**Protein phosphatase 2C homolog 1 (PTC1) in Saccharomyces cerevisiae**

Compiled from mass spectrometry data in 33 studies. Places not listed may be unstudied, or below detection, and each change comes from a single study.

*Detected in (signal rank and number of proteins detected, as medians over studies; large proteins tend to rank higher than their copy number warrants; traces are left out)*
• cultured cells	rank 2300 of 3800 (31 studies, middle half 2000 to 2500)

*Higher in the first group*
• Saccharomyces cerevisiae cells | 42 °C for 60 min vs 25 °C, Hsf1-depleted Msn2/4-deleted cells | 5.2× (n=3)
• Saccharomyces cerevisiae cells | 37 °C for 60 min vs 25 °C, Hsf1-depleted Msn2/4-deleted cells | 5.5× (n=3)
• whole-cell homogenate of Saccharomyces cerevisiae (strain SSY122) cells grown in SCD medium | 8 mM DTT (2 h) vs untreated | 2.2× (n=3)
• whole-cell homogenate of Saccharomyces cerevisiae (strain SSY122) cells grown in SCD medium | 2 ug/ml tunicamycin (3 h) vs untreated | 2.3× (n=3)

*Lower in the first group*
• soluble fraction of Saccharomyces cerevisiae cultures | 42 °C for 30 min then recovery at 25 °C vs 25 °C | 2.3× (n=3)
• Saccharomyces cerevisiae cells | 42 °C for 60 min vs 25 °C, wild type | 2.5× (n=3)

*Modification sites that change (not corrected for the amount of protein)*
• S133 phosphorylation (P35182): Saccharomyces cerevisiae cells grown in synthetic dextrose complete medium | rapamycin for 1 h vs untreated, in npr1 deletion cells | 1.7× higher (n=3)
• S5 phosphorylation (P35182): Saccharomyces cerevisiae wild-type cells grown in synthetic dextrose complete medium | nitrogen starvation vs exponential growth, wild type | 1.8× higher (n=6)
• T13 phosphorylation (P35182): Saccharomyces cerevisiae wild-type cells grown in synthetic dextrose complete medium | nitrogen starvation vs exponential growth, wild type | 5.3× higher (n=6)